# EIF3D Eukaryotic translation initiation factor 3 subunit D in Homo sapiens (entries 1 to 275 of 1100)

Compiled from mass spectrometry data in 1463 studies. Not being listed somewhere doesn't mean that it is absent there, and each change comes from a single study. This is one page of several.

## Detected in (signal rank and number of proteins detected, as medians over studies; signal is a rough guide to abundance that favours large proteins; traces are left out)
- cultured breast cell line: no. 100 of 6900 (1 study)
- HFFF-TERT fibroblasts (Homo sapiens with human cytomegalovirus): no. 220 of 5800 (1 study)
- low-grade serous ovarian cancer cells: no. 170 of 3400 (1 study)
- urothelial cells (Homo sapiens with BK polyomavirus): no. 250 of 7500 (1 study)
- urothelial cells: no. 260 of 7500 (1 study)
- 293T cells (Homo sapiens with Severe acute respiratory syndrome coronavirus 2): no. 280 of 7600 (1 study)
- DKFZ-BT40 cells: no. 240 of 5600 (1 study)
- HEK293A cells: no. 240 of 4400 (1 study)
- CHP-212 cells: no. 160 of 1900 (1 study)
- bladder cancer cell lines: no. 280 of 4900 (1 study)
- B-ALL cells: no. 170 of 1800 (1 study)
- 1BR3-hTERT cells: no. 340 of 7400 (1 study)
- 1321N1 cells: no. 420 of 11000 (1 study)
- renal proximal tubular epithelial cells (Homo sapiens with BK polyomavirus): no. 350 of 7500 (1 study)
- KBM-7 cells: no. 350 of 7500 (1 study)
- renal proximal tubular epithelial cells: no. 360 of 7500 (1 study)
- SK-MEL-147 cells: no. 370 of 8000 (1 study)
- DKFZ-BT66 cells: no. 320 of 5700 (1 study)
- BLM cells: no. 370 of 7700 (1 study)
- WPMY-1 cells: no. 240 of 3100 (1 study)
- THP-1 macrophages (Homo sapiens with Vaccinia virus): no. 390 of 7200 (1 study)
- MD55A3 cells: no. 410 of 7700 (1 study)
- cultured cancer cells: no. 430 of 8300 (1 study)
- Huh7 cells (Homo sapiens with Severe acute respiratory syndrome coronavirus 2): no. 360 of 5900 (2 studies, 340 to 390)
- RC-K8 cells: no. 430 of 7800 (1 study)
- AC16 cells (Homo sapiens with Severe acute respiratory syndrome coronavirus 2): no. 330 of 4400 (1 study)
- lymphoma cell lines: no. 480 of 9100 (1 study)
- HK-2 cells (Homo sapiens with Severe acute respiratory syndrome coronavirus 2): no. 330 of 4300 (1 study)
- fibroblasts (Homo sapiens with human cytomegalovirus): no. 410 of 6600 (1 study)
- colon cancer cells: no. 390 of 6100 (1 study)
- HaCaT cells (Homo sapiens with Human alphaherpesvirus 1): no. 380 of 5800 (1 study)
- 293T cells: no. 370 of 5400 (2 studies, 270 to 470)
- Patu-T cells: no. 270 of 2800 (1 study)
- UM-UC-3 cells: no. 330 of 4100 (2 studies, 220 to 440)
- SNU-C5 cells (Homo sapiens with Escherichia coli): no. 500 of 9100 (1 study)
- TEX cells: no. 430 of 6800 (1 study)
- SK-N-SH cells (Homo sapiens with Severe acute respiratory syndrome coronavirus 2): no. 360 of 4600 (1 study)
- limbal epithelial stem cells: no. 340 of 4100 (1 study)
- OCI-Ly1 cells: no. 480 of 7900 (1 study)
- MDA-MB-231-LM2 cells: no. 410 of 5600 (1 study)
- HFFF-TERT fibroblasts: no. 460 of 6900 (2 studies, 350 to 570)
- HFFF-TERT fibroblasts (Homo sapiens with Vaccinia virus): no. 470 of 6900 (2 studies, 370 to 560)
- WM-266-4 cells: no. 280 of 2500 (1 study)
- HFFF2 cells (Homo sapiens with Human betaherpesvirus 5): no. 460 of 6800 (1 study)
- SNU-C5 cells: no. 500 of 8000 (1 study)
- Flp-In T-REx 293 cells: no. 520 of 8300 (1 study)
- NCI-H1650 cells: no. 330 of 3300 (1 study)
- AC16 cells: no. 460 of 6500 (2 studies, 400 to 520)
- LS180 cells: no. 600 of 11000 (1 study)
- NCI-H1975 cells: no. 430 of 5500 (2 studies, 320 to 530)
- CD4+CCR6+ T cells: no. 420 of 5000 (1 study)
- PANC-1 and stellate cell co-culture: no. 280 of 2200 (1 study)
- QBI-293 cells: no. 500 of 7000 (1 study)
- A673 cells: no. 460 of 5900 (2 studies, 420 to 500)
- H9 embryonic stem cells: no. 400 of 4600 (1 study)
- aortic smooth muscle cells: no. 440 of 5300 (1 study)
- A549-ACE2 cells (Homo sapiens with Severe acute respiratory syndrome-related coronavirus): no. 460 of 5700 (1 study)
- LUHMES cells: no. 420 of 4700 (2 studies, 280 to 550)
- fibroblasts (Homo sapiens with Murine respirovirus): no. 520 of 7300 (1 study)
- trophectoderm-like cells: no. 580 of 8600 (1 study)
- SK-N-BE(2)-C cells: no. 420 of 4700 (1 study)
- retinal pigment epithelium: no. 520 of 7100 (1 study)
- epithelial cells: no. 340 of 2900 (1 study)
- HCT116 cells: no. 460 of 5100 (34 studies, middle half 360 to 560)
- fibroblasts (Homo sapiens with Human betaherpesvirus 5): no. 530 of 6900 (1 study)
- KM12C cells: no. 530 of 6800 (1 study)
- A549-hACE2 cells (Homo sapiens with Severe acute respiratory syndrome coronavirus 2): no. 530 of 6700 (1 study)
- RKO cells: no. 470 of 5200 (9 studies, middle half 360 to 600)
- 92-1 cells: no. 350 of 2900 (1 study)
- hematopoietic stem cells: no. 380 of 3500 (1 study)
- NALM-6 cells: no. 590 of 8100 (1 study)
- SEM cells: no. 590 of 8100 (1 study)
- HBEC3-KT cells: no. 440 of 4600 (1 study)
- pelvis: no. 480 of 5400 (1 study)
- A549-hACE2 cells: no. 540 of 6700 (1 study)
- kidney tubular epithelial cells: no. 630 of 9200 (1 study)
- HUVEC-CS cells: no. 510 of 5900 (1 study)
- SU.86.86 cells: no. 590 of 7900 (1 study)
- OCI-AML5 cells: no. 510 of 5900 (1 study)
- SCC13 cells: no. 440 of 4400 (1 study)
- HAP1 cells: no. 560 of 7000 (12 studies, middle half 490 to 660)
- Panc-1 cells: no. 500 of 5600 (8 studies, middle half 440 to 590)
- T-REx-293 cells: no. 570 of 7100 (2 studies, 480 to 660)
- JJN-3 cells: no. 630 of 8400 (1 study)
- A549-ACE2 cells: no. 510 of 5700 (3 studies, 440 to 730)
- U1 cells (Homo sapiens with Human immunodeficiency virus 1): no. 550 of 6400 (1 study)
- vertebra: no. 520 of 5700 (1 study)
- LS1034 cells: no. 610 of 7900 (1 study)
- breast cell lines: no. 330 of 2300 (1 study)
- HFFF-TERT fibroblasts (Homo sapiens with Human betaherpesvirus 5): no. 580 of 7000 (2 studies, 270 to 880)
- A549-ACE2 cells (Homo sapiens with Severe acute respiratory syndrome coronavirus 2): no. 520 of 5700 (3 studies, 460 to 730)
- 451Lu cells: no. 440 of 4000 (1 study)
- SK-MEL-2 cells: no. 570 of 6600 (1 study)
- A549 cells (Homo sapiens with Human adenovirus C serotype 5): no. 530 of 5600 (1 study)
- Huh1 cells: no. 540 of 5900 (2 studies, 490 to 580)
- LPS141 cells: no. 580 of 6600 (1 study)
- SUM159PT cells: no. 540 of 5600 (5 studies, 340 to 700)
- KM12SM cells: no. 590 of 6700 (1 study)
- HT-1080 cells: no. 510 of 5000 (5 studies, 430 to 630)
- induced pluripotent stem cells: no. 600 of 7000 (20 studies, middle half 500 to 660)
- OECM-1 cells: no. 590 of 6700 (1 study)
- tumor pericytes: no. 540 of 5600 (1 study)
- fibroblasts: no. 550 of 5700 (6 studies, 480 to 1400)
- HCC827 cells: no. 500 of 4500 (2 studies, 460 to 530)
- pelvis bone marrow: no. 550 of 5500 (1 study)
- LS174T cells: no. 510 of 4700 (2 studies, 460 to 560)
- vertebra bone marrow: no. 550 of 5400 (1 study)
- SNU-423 cells: no. 610 of 6600 (1 study)
- U2OS cells: no. 520 of 4800 (20 studies, middle half 380 to 710)
- SK-MEL-239 cells: no. 510 of 4700 (1 study)
- mesangial cells: no. 620 of 6800 (1 study)
- A375 cells: no. 560 of 5600 (16 studies, middle half 460 to 710)
- HEK293 cells: no. 550 of 5300 (54 studies, middle half 480 to 690)
- Flp-In 293 cells: no. 660 of 7700 (1 study)
- SaOS-2 cells: no. 550 of 5400 (2 studies, 450 to 660)
- luminal progenitor cells: no. 580 of 5800 (1 study)
- SCaBER cells: no. 560 of 5400 (1 study)
- giant cell tumor of bone cells: no. 640 of 7000 (1 study)
- AsPC-1 cells: no. 480 of 4000 (3 studies, 400 to 810)
- SIG-M5 cells: no. 580 of 5800 (1 study)
- THP-1 cells (Homo sapiens with Semliki Forest virus): no. 540 of 4900 (1 study)
- HL-60 cells: no. 520 of 4600 (6 studies, 230 to 730)
- SW480 cells: no. 620 of 6500 (9 studies, middle half 540 to 720)
- OVCAR-8 cells: no. 600 of 6000 (3 studies, 300 to 960)
- lymphoblastoid cells: no. 460 of 3600 (2 studies, 410 to 520)
- naive pluripotent stem cells: no. 500 of 4300 (1 study)
- A549 cells (Homo sapiens with Simian adenovirus Y25 with Severe acute respiratory syndrome coronavirus 2): no. 620 of 6400 (1 study)
- HPB-ALL cells: no. 440 of 3200 (1 study)
- A431/CCKBR cells: no. 460 of 3500 (1 study)
- RPMI-8226 cells: no. 540 of 4900 (3 studies, 360 to 810)
- T2 cells: no. 530 of 4700 (1 study)
- peripheral blood AML blasts: no. 580 of 5500 (1 study)
- SW620 cells: no. 550 of 5000 (6 studies, 520 to 830)
- SK-MEL-28 cells: no. 650 of 7000 (2 studies, 580 to 730)
- EA.hy926 cells: no. 690 of 7900 (2 studies, 480 to 910)
- LM2 cells: no. 670 of 7400 (1 study)
- KG-1 cells: no. 610 of 6000 (1 study)
- MEL202 R625G-DEG cells: no. 700 of 7900 (1 study)
- UPMD2 cells: no. 440 of 3200 (1 study)
- OCI-AML2 cells: no. 570 of 5200 (2 studies, 530 to 610)
- ACHN cells: no. 460 of 3400 (1 study)
- GAMG cells: no. 660 of 7000 (2 studies, 640 to 670)
- BxPC-3 cells: no. 460 of 3300 (3 studies, 450 to 690)
- KMS-34 cells: no. 540 of 4700 (1 study)
- PLB-985 cells: no. 610 of 5900 (1 study)
- HepAD38 cells: no. 520 of 4400 (1 study)
- MelJuSo cells: no. 560 of 5000 (2 studies, 470 to 660)
- HEK293T cells: no. 570 of 5100 (48 studies, middle half 480 to 700)
- EOL-1 cells: no. 610 of 5900 (1 study)
- NT2-D1 cells: no. 550 of 4800 (1 study)
- PEER cells: no. 460 of 3400 (1 study)
- Hep3B2.1-7 cells: no. 650 of 6600 (1 study)
- JHOC-5 cells: no. 670 of 6900 (2 studies, 640 to 700)
- LN-229 cells: no. 430 of 2900 (1 study)
- TIG-3 cells: no. 660 of 6700 (1 study)
- A549 cells (Homo sapiens with Influenza A virus): no. 680 of 7100 (4 studies, 600 to 910)
- HEK293 Flp-In cells: no. 740 of 8400 (1 study)
- placenta barrier model: no. 680 of 7000 (1 study)
- HMy2.C1R cells: no. 710 of 7700 (1 study)
- liver sinusoidal endothelial cells: no. 670 of 6800 (1 study)
- PL-21 cells: no. 620 of 5700 (1 study)
- NCI-H929 cells: no. 750 of 8500 (1 study)
- K029A cells: no. 660 of 6600 (1 study)
- pluripotent stem cells: no. 620 of 5600 (1 study)
- SW1990 cells: no. 680 of 7000 (1 study)
- ES-2 cells: no. 570 of 4800 (1 study)
- iPSC-derived cardiomyocyte differentiation culture: no. 540 of 4400 (1 study)
- RT-112 cells: no. 420 of 2600 (2 studies, 340 to 500)
- OCI cells: no. 440 of 2900 (1 study)
- COR-L24 cells: no. 760 of 8500 (1 study)
- embryoid bodies: no. 700 of 7200 (1 study)
- peripheral blood leukemia cells: no. 620 of 5600 (3 studies, 570 to 640)
- hTERT-BJ-5ta fibroblasts: no. 400 of 2300 (1 study)
- ML-2 cells: no. 640 of 5800 (1 study)
- imBMEP-A cells: no. 500 of 3500 (1 study)
- C-28/I2 cells: no. 520 of 3800 (1 study)
- MDA-MB-231 cells: no. 550 of 4300 (38 studies, middle half 410 to 690)
- Ewing sarcoma xenograft tumors (Homo sapiens with Mus musculus): no. 630 of 5600 (1 study)
- meibomian gland carcinoma cells: no. 520 of 3800 (1 study)
- brain endothelial cells: no. 780 of 8500 (1 study)
- Ramos cells: no. 570 of 4500 (5 studies, 460 to 590)
- CCRF-CEM cells: no. 510 of 3600 (1 study)
- BJ-5ta cells: no. 680 of 6400 (1 study)
- MFM223 and MDA-MB-231 cells: no. 710 of 6900 (1 study)
- Jurkat cells: no. 640 of 5600 (19 studies, middle half 550 to 710)
- A549 cells: no. 670 of 6200 (30 studies, middle half 550 to 820)
- Mast97 cells: no. 800 of 8700 (1 study)
- A1847 cells: no. 570 of 4400 (1 study)
- MCF7 and T47D cells: no. 740 of 7400 (1 study)
- A431 cells: no. 670 of 6200 (4 studies, 380 to 720)
- WM239A cells: no. 730 of 7200 (1 study)
- organotypic epidermis: no. 700 of 6700 (1 study)
- LM3 cells: no. 630 of 5300 (1 study)
- SK-HEP-1 cells: no. 520 of 3600 (1 study)
- UT-7 cells: no. 660 of 5900 (1 study)
- NCH82 cells: no. 440 of 2600 (1 study)
- MOLT-4 cells: no. 650 of 5600 (2 studies, 370 to 920)
- U-87 MG cells: no. 620 of 5200 (4 studies, 510 to 690)
- differentiated neural progenitor cells: no. 670 of 5900 (1 study)
- AML cells: no. 670 of 5800 (4 studies, 440 to 980)
- MDA-MB-468 cells: no. 660 of 5600 (5 studies, 510 to 670)
- MOLM-13 cells: no. 610 of 4800 (4 studies, 270 to 890)
- KCNR cells: no. 820 of 8700 (1 study)
- hTERT RPE-1 cells: no. 740 of 7100 (3 studies, 470 to 760)
- MV4-11 cells: no. 700 of 6300 (6 studies, 420 to 950)
- lung adenocarcinoma cells: no. 740 of 7100 (2 studies, 380 to 1100)
- MNT-1 cells: no. 670 of 5800 (2 studies, 370 to 980)
- Kasumi-1 cells: no. 590 of 4500 (3 studies, 440 to 640)
- PSN1 cells: no. 840 of 8900 (1 study)
- bone marrow reticulocytes: no. 370 of 1700 (1 study)
- OV81.2 cells: no. 760 of 7200 (1 study)
- Merkel cell carcinoma xenograft tumor (Homo sapiens with Mus musculus): no. 920 of 11000 (1 study)
- DAOY cells: no. 690 of 5900 (2 studies, 600 to 780)
- ERα-CALUX cells: no. 610 of 4700 (1 study)
- neural stem cells: no. 820 of 8400 (2 studies, 700 to 930)
- K562 cells: no. 690 of 5900 (23 studies, middle half 530 to 890)
- GSC456 glioblastoma stem cells: no. 750 of 7000 (1 study)
- JeKo-1 cells: no. 660 of 5500 (1 study)
- HCCLM3 cells: no. 680 of 5800 (1 study)
- SH-SY5Y cells: no. 750 of 7100 (16 studies, middle half 600 to 990)
- patient-derived tumoroids: no. 730 of 6600 (1 study)
- RD cells (Homo sapiens with Enterovirus A71): no. 460 of 2600 (1 study)
- A549 cells (Homo sapiens with Influenza B virus): no. 660 of 5300 (1 study)
- Huh7 xenograft tumor (Homo sapiens with Mus musculus): no. 600 of 4400 (1 study)
- U937 cells: no. 660 of 5400 (6 studies, 440 to 1100)
- GP2d cells: no. 710 of 6200 (1 study)
- AGS cells: no. 660 of 5300 (3 studies, 540 to 780)
- CD34+ bone marrow cells: no. 580 of 4100 (1 study)
- glioblastoma cells: no. 730 of 6400 (5 studies, 600 to 2200)
- trophoblast stem cells: no. 660 of 5200 (2 studies, 500 to 820)
- iPSC-derived neuronal cells: no. 800 of 7600 (1 study)
- HUVEC: no. 710 of 6000 (7 studies, 500 to 1000)
- cervical squamous cell carcinoma cells: no. 730 of 6300 (1 study)
- HFFF2 cells: no. 750 of 6700 (1 study)
- kidney endothelial cells: no. 850 of 8500 (1 study)
- cholangiocytes: no. 800 of 7500 (1 study)
- A-498 cells: no. 670 of 5300 (2 studies, 450 to 900)
- lentoid bodies: no. 860 of 8700 (1 study)
- P12-ICHIKAWA cells: no. 530 of 3300 (1 study)
- BT12 cells: no. 450 of 2400 (1 study)
- KG-1a cells: no. 720 of 6000 (1 study)
- mesenchymal stem cells: no. 640 of 4800 (4 studies, 510 to 770)
- T24 cells: no. 610 of 4400 (4 studies, 310 to 910)
- DLD-1 cells: no. 570 of 3800 (9 studies, middle half 530 to 610)
- iPSC-derived endothelial cells: no. 760 of 6700 (1 study)
- articular chondrocytes: no. 790 of 7200 (1 study)
- bone marrow stromal stem cells: no. 570 of 3700 (1 study)
- SKM-1 cells: no. 720 of 6000 (1 study)
- N/TERT keratinocytes: no. 640 of 4700 (1 study)
- hCMEC/D3 cells: no. 690 of 5500 (2 studies, 630 to 750)
- NCI-H2030 cells: no. 700 of 5600 (2 studies, 680 to 720)
- osteosarcoma cells: no. 790 of 7100 (1 study)
- stem cell-derived cerebral organoids: no. 700 of 5600 (1 study)
- glioma stem cells: no. 790 of 7000 (3 studies, 720 to 1200)
- cancer cell lines: no. 790 of 6900 (2 studies, 680 to 900)
- Caco-2 cells (Homo sapiens with Severe acute respiratory syndrome coronavirus 2): no. 680 of 5100 (4 studies, 240 to 1000)
- VM-Cub-1 cells: no. 470 of 2400 (1 study)
- lung endothelial cells: no. 880 of 8500 (1 study)
- memory T cells: no. 710 of 5500 (1 study)
- HT-29 cells: no. 810 of 7100 (6 studies, 610 to 1100)
- PC-3 and PC-3M cells: no. 490 of 2600 (1 study)
- OCI-AML3 cells: no. 630 of 4300 (3 studies, 530 to 720)
- iPSC-derived dopaminergic neurons: no. 900 of 8800 (1 study)
- MOLT-16 cells: no. 560 of 3400 (1 study)
- synovial membrane: no. 810 of 7000 (1 study)
- SD-1 cells: no. 730 of 5700 (1 study)
- cancer-associated fibroblasts: no. 790 of 6700 (2 studies, 770 to 820)
- Huh7 cells: no. 800 of 6900 (13 studies, middle half 700 to 940)
- A375R cells: no. 730 of 5600 (1 study)
- SK-N-BE(2) cells (Homo sapiens with Human alphaherpesvirus 3): no. 730 of 5600 (1 study)
- UPMM3 cells: no. 560 of 3200 (1 study)
- LNCaP cells: no. 690 of 5000 (8 studies, middle half 620 to 750)
- white matter: no. 710 of 5200 (2 studies, 170 to 1300)
- MAST109 cells: no. 920 of 8700 (1 study)
- NCI-H838 cells: no. 550 of 3100 (1 study)